**Spermidine synthase SPE3 (SPE3), Saccharomyces cerevisiae [Q12074]**

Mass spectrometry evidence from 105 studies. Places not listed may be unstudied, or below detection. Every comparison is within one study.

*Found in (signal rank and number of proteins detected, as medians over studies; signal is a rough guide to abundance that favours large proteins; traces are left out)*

  cultured cells [#300 of 2800 (96 studies, middle half 220 to 430)]
  meiotic cells [#460 of 2600 (1 study)]
  colonies [#470 of 2500 (1 study)]

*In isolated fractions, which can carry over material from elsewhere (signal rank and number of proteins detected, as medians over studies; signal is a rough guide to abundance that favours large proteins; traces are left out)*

  cultured cells, cytosol [#220 of 2600 (1 study)]
  cultured cells, soluble fraction [#240 of 2200 (4 studies, 110 to 340)]
  cultured cells, monosome fraction F1 [#230 of 1000 (1 study)]
  cultured cells, polysome fraction F3 [#240 of 840 (1 study)]
  cultured cells, polysome fraction F2 (disomes) [#250 of 920 (1 study)]
  cultured cells, 24,000 g pellet [#640 of 3400 (1 study)]
  cultured cells, 12,000 g pellet [#700 of 3600 (1 study)]
  cultured cells, insoluble fraction [#700 of 3000 (2 studies, 650 to 760)]
  cultured cells, 6,000 g pellet [#840 of 4000 (1 study)]
  cultured cells, 3,000 g pellet [#840 of 3900 (1 study)]
  cultured cells, 1,000 g pellet [#840 of 3900 (1 study)]
  cultured cells, chromatin [#890 of 4300 (2 studies, 560 to 1200)]
  cultured cells, nucleus [#840 of 3400 (2 studies, 780 to 900)]

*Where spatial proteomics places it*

  cytosol [yeast cells]

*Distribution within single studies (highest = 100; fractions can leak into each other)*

  fractions of cultured cells: whole 100, crude membranes 9, carbonate-washed membranes 6, ER membranes, Rtn1 immunoisolation 4
  fractions of cultured cells: cytosol 100, 3,000 g pellet 24, 1,000 g pellet 21, 6,000 g pellet 20, down to 78,000 g pellet 4

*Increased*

  42 °C for 60 min vs 25 °C, Hsf1-depleted Msn2/4-deleted cells — Saccharomyces cerevisiae cells — 1.7x (n=3)
  37 °C for 60 min vs 25 °C, Hsf1-depleted Msn2/4-deleted cells — Saccharomyces cerevisiae cells — 1.7x (n=3)
  Hsf1 depletion with Msn2/Msn4 deletion vs wild type, at 37 °C for 60 min — Saccharomyces cerevisiae cells — 1.8x (n=3)
  desiccated and rehydrated soluble fraction vs total lysate — clarified lysate of Saccharomyces cerevisiae BY4742 cells from log-phase culture — 2x (n=3)
  prior heat shock vs no heat shock, 1 h glucose starvation — haploid Saccharomyces cerevisiae cells grown in SCD medium — 1.5x (n=4)
  37 °C vs 23 °C in wild type — mitochondria isolated from Saccharomyces cerevisiae YPH499 cells — 1.7x (n=4)

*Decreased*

  tunicamycin (4 h) vs untreated — wild-type Saccharomyces cerevisiae cells grown in SCD medium — 1.7x (n=4)
  NatB catalytic subunit (naa20) knockout vs wild type, both in synthetic complete medium at 30 °C — BY4741 yeast cells — 2.8x (n=4)
  41°C for 4 h vs 25°C, in wild-type — Saccharomyces cerevisiae BY4741 cells grown in YPD — 1.5x (n=3)
  ethanol vs glucose as carbon source, wild type — Saccharomyces cerevisiae cells — 2x (n=4)